# Saccharomyces cerevisiae ASE1 (Anaphase spindle elongation protein) [P50275]

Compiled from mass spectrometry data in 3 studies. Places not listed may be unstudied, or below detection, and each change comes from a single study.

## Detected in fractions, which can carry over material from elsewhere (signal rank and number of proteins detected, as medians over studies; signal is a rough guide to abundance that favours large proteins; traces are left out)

cultured cells, soluble fraction — no. 790 of 2700 (1 study)

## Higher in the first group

exponentially growing Saccharomyces cerevisiae W303 cells in YEPD medium at 25 °C | ubc4 deletion vs wild type | 1.6-fold (n=3)

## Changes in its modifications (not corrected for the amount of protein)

S198 phosphorylation (P50275): Saccharomyces cerevisiae wild-type cells grown in synthetic dextrose complete medium | nitrogen starvation vs exponential growth, wild type | 2-fold lower (n=6)
S6 phosphorylation (P50275): Saccharomyces cerevisiae wild-type cells grown in synthetic dextrose complete medium | nitrogen starvation vs exponential growth, wild type | 1.7-fold lower (n=6)
S64 phosphorylation (P50275): Saccharomyces cerevisiae wild-type cells grown in synthetic dextrose complete medium | nitrogen starvation vs exponential growth, wild type | 1.8-fold lower (n=6)
S694 phosphorylation (P50275): Saccharomyces cerevisiae wild-type cells grown in synthetic dextrose complete medium | nitrogen starvation vs exponential growth, wild type | 3.1-fold lower (n=6)
S7 phosphorylation (P50275): Saccharomyces cerevisiae wild-type cells grown in synthetic dextrose complete medium | nitrogen starvation vs exponential growth, wild type | 1.7-fold lower (n=6)
S707 phosphorylation (P50275): Saccharomyces cerevisiae wild-type cells grown in synthetic dextrose complete medium | nitrogen starvation vs exponential growth, wild type | 1.8-fold lower (n=6)
S803 phosphorylation (P50275): Saccharomyces cerevisiae wild-type cells grown in synthetic dextrose complete medium | nitrogen starvation vs exponential growth, wild type | 2-fold lower (n=6)
S809 phosphorylation (P50275): Saccharomyces cerevisiae wild-type cells grown in synthetic dextrose complete medium | nitrogen starvation vs exponential growth, wild type | 2.5-fold lower (n=6)
S819 phosphorylation (P50275): Saccharomyces cerevisiae wild-type cells grown in synthetic dextrose complete medium | nitrogen starvation vs exponential growth, wild type | 2-fold lower (n=6)
S834 phosphorylation (P50275): Saccharomyces cerevisiae wild-type cells grown in synthetic dextrose complete medium | nitrogen starvation vs exponential growth, wild type | 1.8-fold lower (n=6)
S856 phosphorylation (P50275): Saccharomyces cerevisiae wild-type cells grown in synthetic dextrose complete medium | nitrogen starvation vs exponential growth, wild type | 1.8-fold lower (n=6)
T55 phosphorylation (P50275): Saccharomyces cerevisiae wild-type cells grown in synthetic dextrose complete medium | nitrogen starvation vs exponential growth, wild type | 2.1-fold lower (n=6)
T675 phosphorylation (P50275): Saccharomyces cerevisiae wild-type cells grown in synthetic dextrose complete medium | nitrogen starvation vs exponential growth, wild type | 2.7-fold lower (n=6)
T855 phosphorylation (P50275): Saccharomyces cerevisiae wild-type cells grown in synthetic dextrose complete medium | nitrogen starvation vs exponential growth, wild type | 2.7-fold lower (n=6)